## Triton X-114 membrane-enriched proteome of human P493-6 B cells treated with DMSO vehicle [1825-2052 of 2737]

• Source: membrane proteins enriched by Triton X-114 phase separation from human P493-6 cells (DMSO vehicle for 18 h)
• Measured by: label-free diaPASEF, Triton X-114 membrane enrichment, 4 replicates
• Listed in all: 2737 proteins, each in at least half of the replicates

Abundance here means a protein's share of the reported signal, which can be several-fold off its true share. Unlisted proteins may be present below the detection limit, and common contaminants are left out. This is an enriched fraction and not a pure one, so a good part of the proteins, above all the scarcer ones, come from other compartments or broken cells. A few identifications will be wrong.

rank	gene_name	protein	abundance (ppm)	usual_location
1825	DDX5	Probable ATP-dependent RNA helicase DDX5	47	nucleus and nucleolus
1826	DNAJB1	DnaJ homolog subfamily B member 1	47	cytoplasm and nucleus
1827	PGAM5	Serine/threonine-protein phosphatase PGAM5, mitochondrial	47	mitochondrion
1828	MCM6	DNA replication licensing factor MCM6	47	nucleus and chromosome
1829	RRM1	Ribonucleoside-diphosphate reductase large subunit	47	cytoplasm
1830	ARMT1	Damage-control phosphatase ARMT1	47	
1831	HNRNPA3	Heterogeneous nuclear ribonucleoprotein A3	47	nucleus
1832	CAB39L	Calcium-binding protein 39-like	47	
1833	SFXN4	Sideroflexin-4	47	mitochondrion
1834	XRCC5	X-ray repair cross-complementing protein 5	47	nucleus and nucleolus
1835	PYCR3	Pyrroline-5-carboxylate reductase 3	47	cytoplasm
1836	LYPLAL1	Lysophospholipase-like protein 1	47	cytoplasm and cytosol
1837	MPEG1	Macrophage-expressed gene 1 protein	47	cytoplasmic vesicle membrane and cytoplasmic vesicle
1838	ACAT2	Acetyl-CoA acetyltransferase, cytosolic	47	cytoplasm and cytosol
1839	RGS14	Regulator of G-protein signaling 14	47	nucleus and pml body
1840	PRNP	Major prion protein	46	cell membrane and Golgi
1841	NAA10	N-alpha-acetyltransferase 10	46	cytoplasm and nucleus
1842	ABCB10	ATP-binding cassette sub-family B member 10, mitochondrial	46	mitochondrion
1843	EIF2AK2	Interferon-induced, double-stranded RNA-activated protein kinase	46	cytoplasm and nucleus
1844	SLC4A7	Sodium bicarbonate cotransporter 3	46	basolateral cell membrane and apical cell membrane
1845	CDKN2AIP	CDKN2A-interacting protein	46	nucleus and nucleoplasm
1846	ALG1	Chitobiosyldiphosphodolichol beta-mannosyltransferase	46	endoplasmic reticulum
1847	VASP	Vasodilator-stimulated phosphoprotein	46	cytoplasm and cytoskeleton
1848	UBA6	Ubiquitin-like modifier-activating enzyme 6	46	
1849	VAV2	Guanine nucleotide exchange factor VAV2	46	
1850	DDT	D-dopachrome decarboxylase	46	cytoplasm
1851	CCNK	Cyclin-K	46	nucleus
1852	RIC1	Guanine nucleotide exchange factor subunit RIC1	46	cytoplasm and cytosol
1853	RPL10	Large ribosomal subunit protein uL16	46	cytoplasm
1854	NEDD1	Protein NEDD1	46	cytoplasm and cytoskeleton
1855	TMEM41B	Transmembrane protein 41B	46	endoplasmic reticulum and endomembrane system
1856	DDHD1	Phospholipase DDHD1	46	cytoplasm
1857	C12orf57	Protein C10	46	cytoplasm
1858	ARL2	ADP-ribosylation factor-like protein 2	46	mitochondrion and cytoplasm
1859	PTDSS2	Phosphatidylserine synthase 2	46	endoplasmic reticulum
1860	CEACAM1	Cell adhesion molecule CEACAM1	46	cell membrane and lateral cell membrane
1861	MYL12B/MYL12A	Myosin regulatory light chain 12B	46	
1862	POLR1D	DNA-directed RNA polymerases I and III subunit RPAC2	46	nucleus and nucleolus
1863	ADSL	Adenylosuccinate lyase	46	
1864	PRKAA1	5'-AMP-activated protein kinase catalytic subunit alpha-1	46	cytoplasm and nucleus
1865	COX5B	Cytochrome c oxidase subunit 5B, mitochondrial	46	mitochondrion
1866	PEX11B	Peroxisomal membrane protein 11B	46	peroxisome
1867	TMEM256	Transmembrane protein 256	46	membrane
1868	AP1S1	AP-1 complex subunit sigma-1A	45	Golgi and cytoplasmic vesicle membrane
1869	SNX6	Sorting nexin-6	45	early endosome and early endosome membrane
1870	HNRNPUL1	Heterogeneous nuclear ribonucleoprotein U-like protein 1	45	nucleus
1871	LARS2	Leucine--tRNA ligase, mitochondrial	45	mitochondrion
1872	OAT	Ornithine aminotransferase, mitochondrial	45	mitochondrion
1873	SND1	Staphylococcal nuclease domain-containing protein 1	45	cytoplasm and nucleus
1874	TBC1D17	TBC1 domain family member 17	45	cytoplasmic vesicle and autophagosome
1875	SDAD1	Protein SDA1 homolog	45	nucleus and nucleolus
1876	GLRX3	Glutaredoxin-3	45	cytoplasm and cytosol
1877	RASSF2	Ras association domain-containing protein 2	45	nucleus and cytoplasm
1878	WASH3P/WASH2P	Putative WAS protein family homolog 3	45	early endosome and early endosome membrane
1879	EIF4G2	Eukaryotic translation initiation factor 4 gamma 2	45	
1880	EIF4E	Eukaryotic translation initiation factor 4E	45	cytoplasm and p-body
1881	DDX6	Probable ATP-dependent RNA helicase DDX6	45	cytoplasm and p-body
1882	ARAF	Serine/threonine-protein kinase A-Raf	45	
1883	RASA1	Ras GTPase-activating protein 1	45	cytoplasm
1884	IFI44	Interferon-induced protein 44	45	cytoplasm
1885	RAB12	Ras-related protein Rab-12	44	recycling endosome membrane and lysosome
1886	NCF4	Neutrophil cytosol factor 4	44	cytoplasm and cytosol
1887	RNFT1	E3 ubiquitin-protein ligase RNFT1	44	endoplasmic reticulum
1888	VTI1B	Vesicle transport through interaction with t-SNAREs homolog 1B	44	early endosome membrane and late endosome membrane
1889	RFX1	MHC class II regulatory factor RFX1	44	nucleus
1890	EIF2B4	Translation initiation factor eIF2B subunit delta	44	cytoplasm and cytosol
1891	FAM20B	Glycosaminoglycan xylosylkinase	44	Golgi
1892	PPP2R1B	Serine/threonine-protein phosphatase 2A 65 kDa regulatory subunit A beta isoform	44	
1893	TRRAP	Transformation/transcription domain-associated protein	44	nucleus
1894	PDXK	Pyridoxal kinase	44	cytoplasm and cytosol
1895	TOMM20	Mitochondrial import receptor subunit TOM20 homolog	44	mitochondrion
1896	COPS8	COP9 signalosome complex subunit 8	44	cytoplasm and nucleus
1897	DYNC1I2	Cytoplasmic dynein 1 intermediate chain 2	44	cytoplasm and cytoskeleton
1898	SLC35E1	Solute carrier family 35 member E1	44	membrane
1899	USP38	Ubiquitin carboxyl-terminal hydrolase 38	44	cytoplasm and nucleus
1900	THOC2	THO complex subunit 2	44	nucleus and cytoplasm
1901	RPL3	Large ribosomal subunit protein uL3	44	nucleus and nucleolus
1902	UQCC3	Ubiquinol-cytochrome-c reductase complex assembly factor 3	43	mitochondrion
1903	ARCN1	Coatomer subunit delta	43	cytoplasm and Golgi
1904	NOP9	Nucleolar protein 9	43	
1905	TUBGCP4	Gamma-tubulin complex component 4	43	cytoplasm and cytoskeleton
1906	HEATR5B	HEAT repeat-containing protein 5B	43	cytoplasm and perinuclear region
1907	HSDL1	Inactive hydroxysteroid dehydrogenase-like protein 1	43	mitochondrion
1908	ARHGAP30	Rho GTPase-activating protein 30	43	cytoplasmic vesicle
1909	NBAS	NBAS subunit of NRZ tethering complex	43	cytoplasm and endoplasmic reticulum
1910	HSPA5	Endoplasmic reticulum chaperone BiP	43	endoplasmic reticulum and melanosome
1911	CYCS	Cytochrome c	43	mitochondrion
1912	ACSL5	Long-chain-fatty-acid--CoA ligase 5	43	mitochondrion and endoplasmic reticulum
1913	DPYSL2	Dihydropyrimidinase-related protein 2	43	cytoplasm and cytosol
1914	MSH6	DNA mismatch repair protein Msh6	43	nucleus and chromosome
1915	WFS1	Wolframin	43	endoplasmic reticulum and cytoplasmic vesicle
1916	SRP72	Signal recognition particle subunit SRP72	43	cytoplasm and endoplasmic reticulum
1917	PRKAR1A	cAMP-dependent protein kinase type I-alpha regulatory subunit	43	cell membrane
1918	USP39	Ubiquitin carboxyl-terminal hydrolase 39	43	nucleus
1919	PCID2	PCI domain-containing protein 2	43	cytoplasm and nucleus
1920	SPN	Leukosialin	43	membrane and cell projection
1921	MED8	Mediator of RNA polymerase II transcription subunit 8	43	nucleus
1922	UGGT1	UDP-glucose:glycoprotein glucosyltransferase 1	43	endoplasmic reticulum
1923	KDM3B	Lysine-specific demethylase 3B	43	nucleus
1924	TTI2	TELO2-interacting protein 2	43	
1925	SLC25A10	Mitochondrial dicarboxylate carrier	43	mitochondrion
1926	PIGK	GPI-anchor transamidase	43	endoplasmic reticulum
1927	UBR1	E3 ubiquitin-protein ligase UBR1	42	cytoplasm and cytosol
1928	PA2G4	Proliferation-associated protein 2G4	42	cytoplasm and nucleus
1929	ACADSB	Short/branched chain specific acyl-CoA dehydrogenase, mitochondrial	42	mitochondrion
1930	LDLR	Low-density lipoprotein receptor	42	cell membrane and membrane
1931	PCTP	Phosphatidylcholine transfer protein	42	cytoplasm
1932	PUM1	Pumilio homolog 1	42	cytoplasm and p-body
1933	COG4	Conserved oligomeric Golgi complex subunit 4	42	cytoplasm and cytosol
1934	STX10	Syntaxin-10	42	Golgi
1935	PABPC1	Polyadenylate-binding protein 1	42	cytoplasm and stress granule
1936	YWHAH	14-3-3 protein eta	42	
1937	DHFR	Dihydrofolate reductase	42	mitochondrion and cytoplasm
1938	ARHGAP1	Rho GTPase-activating protein 1	42	cytoplasm
1939	NOP58	Nucleolar protein 58	42	nucleus and nucleolus
1940	TUBGCP2	Gamma-tubulin complex component 2	42	cytoplasm and cytoskeleton
1941	FARSA	Phenylalanine--tRNA ligase alpha subunit	42	cytoplasm
1942	TELO2	Telomere length regulation protein TEL2 homolog	42	cytoplasm and membrane
1943	CALM1/CALM2/CALM3	Calmodulin-1	42	cytoplasm and cytoskeleton
1944	PPOX	Protoporphyrinogen oxidase	42	mitochondrion
1945	NUDT5	ADP-sugar pyrophosphatase	42	nucleus
1946	CALR	Calreticulin	42	endoplasmic reticulum and cytoplasm
1947	SNRNP200	U5 small nuclear ribonucleoprotein 200 kDa helicase	42	nucleus
1948	RPL22	Large ribosomal subunit protein eL22	42	cytoplasm
1949	UBQLN4	Ubiquilin-4	42	nucleus and cytoplasm
1950	ARMH3	Armadillo-like helical domain-containing protein 3	42	Golgi and cytoplasm
1951	ABHD14B	Putative protein-lysine deacylase ABHD14B	41	cytoplasm and nucleus
1952	DARS2	Aspartate--tRNA ligase, mitochondrial	41	mitochondrion
1953	RNF26	E3 ubiquitin-protein ligase RNF26	41	endoplasmic reticulum
1954	CDK9	Cyclin-dependent kinase 9	41	nucleus and cytoplasm
1955	ITPRIP	Inositol 1,4,5-trisphosphate receptor-interacting protein	41	cell membrane and nucleus
1956	ADSS2	Adenylosuccinate synthetase isozyme 2	41	cytoplasm and mitochondrion
1957	MAP4K1	Mitogen-activated protein kinase kinase kinase kinase 1	41	
1958	MGAT5	Alpha-1,6-mannosylglycoprotein 6-beta-N-acetylglucosaminyltransferase A	41	Golgi and secreted
1959	NELFB	Negative elongation factor B	41	nucleus
1960	RFC4	Replication factor C subunit 4	41	nucleus
1961	PPM1F	Protein phosphatase 1F	41	
1962	ATM	Serine-protein kinase ATM	41	nucleus and cytoplasmic vesicle
1963	SMPD1	Sphingomyelin phosphodiesterase	41	lysosome and lipid droplet
1964	ARID3B	AT-rich interactive domain-containing protein 3B	41	nucleus
1965	MED15	Mediator of RNA polymerase II transcription subunit 15	41	cytoplasm and nucleus
1966	SEC14L1	SEC14-like protein 1	41	cytoplasm and Golgi
1967	DDX17	Probable ATP-dependent RNA helicase DDX17	41	nucleus and nucleolus
1968	PFKM	ATP-dependent 6-phosphofructokinase, muscle type	41	cytoplasm
1969	SLC2A3	Solute carrier family 2, facilitated glucose transporter member 3	41	cell membrane and perikaryon
1970	PTDSS1	Phosphatidylserine synthase 1	41	endoplasmic reticulum
1971	DHRSX	Polyprenol dehydrogenase	41	lipid droplet and secreted
1972	ZDHHC21	Palmitoyltransferase ZDHHC21	41	Golgi and cell membrane
1973	DDX3X	ATP-dependent RNA helicase DDX3X	41	cell membrane and nucleus
1974	CIB1	Calcium and integrin-binding protein 1	41	membrane and cell membrane
1975	LDAF1	Lipid droplet assembly factor 1	41	endoplasmic reticulum and lipid droplet
1976	UQCC1	Ubiquinol-cytochrome c reductase complex assembly factor 1	41	mitochondrion and cytoplasmic vesicle
1977	SLC25A1	Tricarboxylate transport protein, mitochondrial	41	mitochondrion
1978	SEL1L	Protein sel-1 homolog 1	40	endoplasmic reticulum
1979	ARFGEF2	Brefeldin A-inhibited guanine nucleotide-exchange protein 2	40	cytoplasm and membrane
1980	BIN1	Myc box-dependent-interacting protein 1	40	nucleus and cytoplasm
1981	NUDC	Nuclear migration protein nudC	40	cytoplasm and cytoskeleton
1982	TXNL1	Thioredoxin-like protein 1	40	cytoplasm and nucleus
1983	HEATR6	HEAT repeat-containing protein 6	40	
1984	COG3	Conserved oligomeric Golgi complex subunit 3	40	Golgi
1985	STIM1	Stromal interaction molecule 1	40	cell membrane and endoplasmic reticulum
1986	PTPRS	Receptor-type tyrosine-protein phosphatase S	40	cell membrane and cell projection
1987	TRIM13	E3 ubiquitin-protein ligase TRIM13	40	endoplasmic reticulum
1988	TRIM4	E3 ubiquitin-protein ligase TRIM4	40	cytoplasm
1989	DHRS7B	Dehydrogenase/reductase SDR family member 7B	40	endoplasmic reticulum
1990	BROX	BRO1 domain-containing protein BROX	40	nucleus
1991	TRIP13	Pachytene checkpoint protein 2 homolog	40	
1992	ALDH4A1	Delta-1-pyrroline-5-carboxylate dehydrogenase, mitochondrial	40	mitochondrion
1993	SF3B2	Splicing factor 3B subunit 2	40	nucleus
1994	PECAM1	Platelet endothelial cell adhesion molecule	40	cell membrane and membrane raft
1995	S100A13	Protein S100-A13	40	cytoplasm and secreted
1996	HIP1R	Huntingtin-interacting protein 1-related protein	40	cytoplasm and perinuclear region
1997	FASTKD1	FAST kinase domain-containing protein 1, mitochondrial	40	mitochondrion
1998	LMNA	Prelamin-A/C	40	nucleus and nucleoplasm
1999	TFIP11	Tuftelin-interacting protein 11	40	cytoplasm and nucleus
2000	LRIG1	Leucine-rich repeats and immunoglobulin-like domains protein 1	39	cell membrane
2001	CLINT1	Clathrin interactor 1	39	cytoplasm and perinuclear region
2002	TMEM161A	Transmembrane protein 161A	39	membrane
2003	TOR2A	Torsin-2A	39	endoplasmic reticulum
2004	PIK3R4	Phosphoinositide 3-kinase regulatory subunit 4	39	late endosome and cytoplasmic vesicle
2005	XRCC6	X-ray repair cross-complementing protein 6	39	nucleus and chromosome
2006	SNF8	Vacuolar-sorting protein SNF8	39	cytoplasm and endosome membrane
2007	FZD2	Frizzled-2	39	membrane and cell membrane
2008	PLEKHA2	Pleckstrin homology domain-containing family A member 2	39	cytoplasm and cell membrane
2009	RCC2	Protein RCC2	39	nucleus and nucleolus
2010	NDST2	Bifunctional heparan sulfate N-deacetylase/N-sulfotransferase 2	39	Golgi
2011	PXMP2	Peroxisomal membrane protein 2	39	peroxisome
2012	GRAMD4	GRAM domain-containing protein 4	39	mitochondrion and endoplasmic reticulum
2013	RSU1	Ras suppressor protein 1	39	
2014	SPA17	Sperm surface protein Sp17	39	membrane
2015	RECK	Reversion-inducing cysteine-rich protein with Kazal motifs	39	cell membrane
2016	ZZEF1	Zinc finger ZZ-type and EF-hand domain-containing protein 1	39	
2017	ATAD3C/ATAD3B	ATPase family AAA domain-containing protein 3C	39	
2018	AP3B1	AP-3 complex subunit beta-1	39	cytoplasmic vesicle and clathrin-coated vesicle membrane
2019	GALNT12	Polypeptide N-acetylgalactosaminyltransferase 12	39	Golgi
2020	LTN1	E3 ubiquitin-protein ligase listerin	39	cytoplasm and cytosol
2021	CAPZB	F-actin-capping protein subunit beta	39	cytoplasm and cytoskeleton
2022	COG6	Conserved oligomeric Golgi complex subunit 6	39	Golgi
2023	CHMP7	Charged multivesicular body protein 7	39	cytoplasm and nucleus
2024	TNFRSF17	Tumor necrosis factor receptor superfamily member 17	39	cell membrane and endomembrane system
2025	COQ6	Ubiquinone biosynthesis monooxygenase COQ6, mitochondrial	39	mitochondrion and Golgi
2026	RPS5	Small ribosomal subunit protein uS7	39	cytoplasm and nucleus
2027	ST3GAL2	CMP-N-acetylneuraminate-beta-galactosamide-alpha-2,3-sialyltransferase 2	39	Golgi and secreted
2028	COPS3	COP9 signalosome complex subunit 3	39	cytoplasm and nucleus
2029	SELENOH	Selenoprotein H	39	
2030	FPGS	Folylpolyglutamate synthase, mitochondrial	39	mitochondrion and cytoplasm
2031	PSMA3	Proteasome subunit alpha type-3	38	cytoplasm and nucleus
2032	RPL18	Large ribosomal subunit protein eL18	38	cytoplasm and cytosol
2033	COX15	Heme A synthase COX15	38	mitochondrion
2034	ARMCX3	Armadillo repeat-containing X-linked protein 3	38	mitochondrion and cytoplasm
2035	PIGL	N-acetylglucosaminyl-phosphatidylinositol de-N-acetylase	38	endoplasmic reticulum
2036	SCYL1	N-terminal kinase-like protein	38	cytoplasm and cytoskeleton
2037	KPNA6	Importin subunit alpha-7	38	
2038	CDC16	Cell division cycle protein 16 homolog	38	cytoplasm and cytoskeleton
2039	GNPAT	Dihydroxyacetone phosphate acyltransferase	38	peroxisome
2040	ACAP2	Arf-GAP with coiled-coil, ANK repeat and PH domain-containing protein 2	38	cell membrane and endosome membrane
2041	TNRC6B	Trinucleotide repeat-containing gene 6B protein	38	cytoplasm and p-body
2042	SLC5A3	Sodium/myo-inositol cotransporter	38	apical cell membrane and basolateral cell membrane
2043	PTPN6	Tyrosine-protein phosphatase non-receptor type 6	38	cytoplasm and nucleus
2044	PWP2	Periodic tryptophan protein 2 homolog	38	nucleus and nucleolus
2045	ALDH6A1	Methylmalonate-semialdehyde/malonate-semialdehyde dehydrogenase [acylating], mitochondrial	38	mitochondrion
2046	POLD2	DNA polymerase delta subunit 2	38	nucleus
2047	NCAPH	Condensin complex subunit 2	38	nucleus and cytoplasm
2048	TRIP12	E3 ubiquitin-protein ligase TRIP12	38	nucleus and nucleoplasm
2049	MNAT1	CDK-activating kinase assembly factor MAT1	38	nucleus
2050	DNAJB14	DnaJ homolog subfamily B member 14	37	endoplasmic reticulum and nucleus
2051	FCRL4	Fc receptor-like protein 4	37	cell membrane
2052	CLIC4	Chloride intracellular channel protein 4	37	cytoplasm and cytoskeleton